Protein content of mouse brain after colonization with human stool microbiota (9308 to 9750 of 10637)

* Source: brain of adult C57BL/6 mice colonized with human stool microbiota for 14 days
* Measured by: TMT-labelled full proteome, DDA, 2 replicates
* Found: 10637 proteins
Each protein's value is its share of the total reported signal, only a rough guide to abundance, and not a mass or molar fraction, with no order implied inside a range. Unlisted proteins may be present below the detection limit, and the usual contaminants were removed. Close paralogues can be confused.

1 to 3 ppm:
gene,protein_id
0610009B22Rik,Q8R3W2
Aagab,Q8R2R3
Abraxas1,Q8BPZ8
Abt1,Q9QYL7
Acot3,Q9QYR7
Acot6,Q32Q92
Actr6,Q9D864
Acvr1c,Q8K348
Adcy7,P51829
Adgrl4,Q923X1
Agmo,Q8BS35
Aldh3b2,E9Q3E1
Alg12,Q8VDB2
Amigo2,Q80ZD9
Ang,P21570
Anxa9,Q9JHQ0
Ap5s1,Q9D742
Aptx,Q7TQC5
Aqp2,P56402
Arhgap4,B1AUY3
Arhgef25,Q9CWR0
Arl4c,P61208
Arl5b,Q9D4P0
Armcx1,Q9CX83
Arnt,P53762
Asap3,Q5U464
Asic2,Q925H0
Asphd1,Q2TA57
B3gat1,Q9CW73
B4galt3,Q91YY2
Bcl2,P10417
Bicra,F8VPZ9
Brinp3,Q499E0
Brwd1,Q921C3
Btbd10,Q80X66
Btbd3,P58545
C1qtnf7,Q8BVD7
Cacna1h,O88427
Cc2d2a,Q8CFW7
Ccdc160,Q3UYG1
Ccdc167,Q9D162
Ccdc69,Q3TCJ8
Ccdc92b,Q5SUE3
Ccnd3,P30282
Ccndbp1,Q3TVC7
Cd180,Q62192
Cd300lg,Q1ERP8
Cdk8,Q8R3L8
Cdkn2aipnl,Q9D211
Cebpb,P28033
Cenpa,O35216
Cep104,Q80V31
Cep290,Q6A078
Chd7,A2AJK6
Chd9,Q8BYH8
Chrnb2,Q9ERK7
Chst7,Q9EP78
Chsy3,Q5DTK1
Ckmt2,Q6P8J7
Clec2d,Q91V08
Cngb1,E1AZ71
COA4,Q8BT51
Col3a1,P08121
Cox10,Q8CFY5
Cpeb1,P70166
Crcp,O35427
Creb3l3,Q91XE9
Crls1,Q80ZM8
Crybg3,Q80W49
Ctdsp2,Q8BX07
Ctnnbip1,Q9JJN6
Cul7,Q8VE73
Cwh43,Q91YL7
Cyp24a1,Q64441
Cyp2b19,O55071
Cyp2c38,P56655
Cyp4f16,Q99N17
Ddx60,E9PZQ1
Degs1,O09005
Dennd2a,Q8C4S8
Dffb,O54788
Dgat2,Q9DCV3
Dnajc4,Q9D844
Dok1,P97465
Dok4,Q99KE3
Dolk,Q8R2Y3
Dpf3,P58269
Dtx2,Q8R3P2
Dusp12,Q9D0T2
Dusp26,Q9D700
Dvl2,Q60838
Dxo,O70348
Ecscr,Q3TZW0
Edem2,Q8BJT9
Efcab2,Q9CQ46
Efcab7,Q8VDY4
Efemp2,Q9WVJ9
Egr3,P43300
Eid2,Q6X7S9
Eif1ad19,F6YNI8
Eif4ebp1,Q60876
Elf1,Q60775
Entpd7,Q3TCT4
Entpd8,Q8K0L2
Epc1,Q8C9X6
Ephb1,Q8CBF3
Ephx4,Q6IE26
Epx,P49290
Etfbkmt,Q80ZM3
Etv4,P28322
Extl1,Q9JKV7
F830016B08Rik,G3UWE2
Fam20a,Q8CID3
Fam221a,Q8C790
Fam222b,Q6P539
Fap,P97321
Fbln2,P37889
Fbxl19,Q6PB97
Fbxw7,Q8VBV4
Fez2,Q6TYB5
Fhip1a,Q505K2
Fignl2,J3QK54
Flt3,Q00342
Foxj2,Q9ES18
Frk,Q922K9
Frmd6,Q8C0V9
Fzd3,Q61086
Galnt13,Q8CF93
Gcfc2,Q8BKT3
Gcnt4,E9Q649
Gdpd2,Q9ESM6
Gm10358,A0A1D5RLD8
Gm11437,Q5QR91
Gm12185,Q5NCB2
Gm14743,A2BHD2
Gpc3,Q8CFZ4
Gpr151,Q7TSN6
Gpsm3,Q3U1Z5
Gpx8,Q9D7B7
Grin2c,Q01098
Grpel2,O88396
H2-Q8,P14430
H2-T23,P06339
Hdac7,Q8C2B3
Hdac9,Q99N13
Hectd2,Q8CDU6
Heg1,E9Q7X6
Hemk1,Q921L7
Hexd,Q3U4H6
Hfe,P70387
Higd1a,Q9JLR9
Hmgcll1,Q8JZS7
Hnf1b,P27889
Hps1,O08983
Hs6st2,Q80UW0
Htr2a,P35363
Ice2,Q3UZ18
Ighv6-3,A0A075B5T2
Igkv12-44,A0A140T8M2
Igkv17-127,A0A075B5J9
Igkv5-39,A0A075B5M7
Igsf5,Q7TSN7
Il13ra1,O09030
Il1rapl2,Q9ERS6
Irak1,Q62406
Irf9,Q61179
Itga2,Q62469
Itga4,Q00651
Itgb6,Q9Z0T9
Ivl,P48997
Jade1,Q6ZPI0
Jmjd8,Q3TA59
Josd1,Q9DBJ6
Kansl3,A2RSY1
Kat14,Q8CID0
Kcnj1,O88335
Kct2,Q8K201
Kctd20,Q8CDD8
Kdm4b,Q91VY5
Klhl14,Q69ZK5
Klhl15,A2AAX3
Klhl29,Q80T74
Klk6,Q91Y82
Kng2,Q6S9I3
Krt20,Q9D312
Lamc2,Q61092
Lbp,Q61805
Lcp2,Q60787
Leng1,Q9DB98
Lig1,P37913
Lingo3,Q6GQU6
Loxl1,P97873
Lrrc28,Q3TX51
Lrrc3,P59034
Lrrc66,Q8K0B3
Lrrk1,Q3UHC2
Lrrn4,P59383
Mafk,Q61827
Mansc1,Q9CR33
Mapk11,Q9WUI1
Marchf6,Q6ZQ89
Marveld2,Q3UZP0
Mdm4,O35618
Mecom,P14404
Mettl18,Q9CZ09
Mettl21A,Q9CQL0
Mettl5,Q8K1A0
Mettl6,Q8BVH9
Mfsd8,Q8BH31
Mief2,Q5NCS9
Mmp19,Q9JHI0
Mns1,Q61884
Mospd3,Q8BGG6
Mplkip,Q9D011
Mreg,Q6NVG5
Mterf1b,B9EJ57
Mtf1,Q07243
Mybpc1,A0A571BEN1
Myo1g,Q5SUA5
Myo5c,E9Q1F5
Mysm1,Q69Z66
Mzt1,Q8BUR9
Nab1,Q61122
Nagpa,Q8BJ48
Nat1,P50294
Nek6,Q9ES70
Nek8,Q91ZR4
Ngb,Q9ER97
Ngrn,Q99KS2
Nin,Q61043
Nip7,Q9CXK8
Nipa2,Q9JJC8
Nlrp6,Q91WS2
Nol4,P60954
Nol4l,Q6DIB4
Nop10,Q9CQS2
Nr2c1,Q505F1
Nrip1,Q8CBD1
Nsmce1,Q9D720
Nsun5,Q8K4F6
Ntn1,O09118
Nuak1,Q641K5
Nudt1,P53368
Nufip1,Q9QXX8
Ocln,Q61146
Olig2,Q9EQW6
Ormdl1,Q921I0
Osmr,O70458
Otud3,B1AZ99
P01637,P01637
P01843,P01843
P03977,P03977
Papolg,Q6PCL9
Paqr5,Q9DCU0
Parp2,O88554
Pcdh11x,F6ZNL5
Pcdha12,Q91Y18
Pcdhga11,Q91XY8
Pcdhga12,Q91XY7
Pcsk6,F6XJP7
Pdss1,Q33DR2
Peli2,Q8BST6
Per2,O54943
Pgcka1,Q99K99
Pglyrp2,Q8VCS0
Phf21a,Q6ZPK0
Pi16,Q9ET66
Pik3ip1,Q7TMJ8
Pkhd1,E9PZ36
Plau,P06869
Plcd4,Q8K3R3
Plekhh1,Q80TI1
Plekhm1,Q7TSI1
Plekhm3,Q8BM47
Plxnb3,Q9QY40
Pnma3,Q8JZW8
Pnma8a,Q80VM8
Podn,Q7TQ62
Polk,Q9QUG2
Polr2l,P62876
Ppara,P23204
Ppdpf,Q9CR37
Ppp1r3e,Q8BRJ4
Prelid1,Q8R107
Prkx,Q922R0
Prss16,Q9QXE5
Prss2,P07146
Ptpn18,Q61152
Pus7l,Q8CE46
Pwwp2a,Q69Z61
Pwwp3b,Q4VA55
Q5XFZ0,Q5XFZ0
Q8BGK9,Q8BGK9
Q9D8L0,Q9D8L0
Rad1,Q9QWZ1
Rapgef5,Q8C0Q9
Rasd2,P63032
Rasl12,Q08AT1
Rassf6,Q80UQ2
Rbl1,Q64701
Rbm12b2,Q66JV4
Rce1,P57791
Rchy1,Q9CR50
Rdh5,O55240
Reep4,Q8K072
Rem1,O35929
Rgmb,Q7TQ33
Rgp1,Q8BHT7
Rhbdl3,P58873
Rnase4,Q9JJH1
Rnd3,P61588
Rnf13,O54965
Ropn1l,Q9EQ00
Rxrb,P28704
S100pbp,Q9D5K4
Sap30,O88574
Sash3,Q8K352
Satb2,Q8VI24
Sdk1,Q3UH53
Sec31b,Q3TZ89
Selenon,D3Z2R5
Sema3e,P70275
Sema6b,O54951
Senp1,P59110
Sesn2,P58043
Setd1b,Q8CFT2
Sftpb,P50405
Sh2b2,Q9JID9
Sh2b3,O09039
Shkbp1,Q6P7W2
Siah1a,P61092
Siah2,Q06986
Sirt6,P59941
Slc11a2,P49282
Slc22a3,Q9WTW5
Slc25a30,Q9CR58
Slc25a37,Q920G8
Slc25a38,Q91XD8
Slc28a1,E9PXX9
Slc30a2,Q2HJ10
Slc39a4,Q78IQ7
Slc45a4,Q0P5V9
Slc4a11,A2AJN7
Slc6a12,P31651
Slc9c1,Q6UJY2
Sntg2,Q925E0
Snx11,Q91WL6
Sox13,Q04891
Sp1,O89090
Sp110,Q8BVK9
Sp2,Q9D2H6
Sp4,Q62445
Spp2,Q8K1I3
Srxn1,Q9D975
Sstr2,P30875
Stard8,Q8K031
Stk35,Q80ZW0
Sumf1,Q8R0F3
Supt7l,Q9CZV5
Suz12,Q80U70
Swsap1,Q8VCI7
Sycn,Q8VCK7
Syt16,Q7TN83
Tada3,Q8R0L9
Taf12,Q8VE65
Taf5l,Q91WQ5
Tarbp1,E9Q368
Tatdn2,B7ZNL9
Tatdn3,Q3U1C6
Tbc1d30,Q69ZT9
Tbx2,Q60707
Tbxas1,P36423
Tcf7l2,Q924A0
Tec,P24604
Tent2,Q91YI6
Tfcp2l1,Q3UNW5
Themis2,Q91YX0
Ticam1,Q80UF7
Tie1,Q06806
Tifa,Q793I8
Timp3,P39876
Tle1,Q62440
Tle2,Q9WVB2
Tlr2,Q9QUN7
Tmem104,Q3TB48
Tmem106a,Q8VC04
Tmem151b,Q68FE7
Tmem200a,Q8C817
Tmem200b,D3Z0P8
Tmem267,Q8VDR5
Tmem82,Q8R115
Tnip2,Q99JG7
Tnnt3,Q9QZ47
Tnrc6a,Q3UHK8
Tor2a,Q8R1J9
Tox2,A2A472
Traf5,P70191
Trarg1,Q8C838
Treml1,Q8K558
Trex1,Q91XB0
Trim23,Q8BGX0
Trim41,Q5NCC3
Trim62,Q80V85
Trim67,Q505D9
Tsen54,Q8C2A2
Tsga10,Q6NY15
Tspyl5,Q69ZB3
Ttc32,Q9DAC7
Ube2w,Q8VDW4
Ubiad1,Q9DC60
Ubn1,Q4G0F8
Ubqln3,Q8C5U9
Upp2,Q8CGR7
Uqcc6,Q8BTC1
Ushbp1,Q8R370
Usp28,Q5I043
Usp42,B2RQC2
Uvssa,Q9D479
Vamp5,Q9Z2P8
Vip,P32648
Vsig10,D3YX43
Vstm2l,Q6PDS0
Vwce,Q3U515
Wdr4,Q9EP82
Xk,Q9QXY7
Xylt1,Q811B1
Yeats2,Q3TUF7
Zbp1,Q9QY24
Zc3h10,Q8R205
Zdhhc9,P59268
Zfp141,G3UY09
Zfp362,B1ASA5
Zfp444,Q3TDV8
Zfp651,E9PZ11
Zfp871,G5E905
Zfyve21,Q8VCM3
Zic1,P46684
Znf131,Q8K3J5
Znf516,Q7TSH3
Znf524,Q9D0B1
Znf629,Q6A085
Znhit2,Q9QY66
Zzz3,Q6KAQ7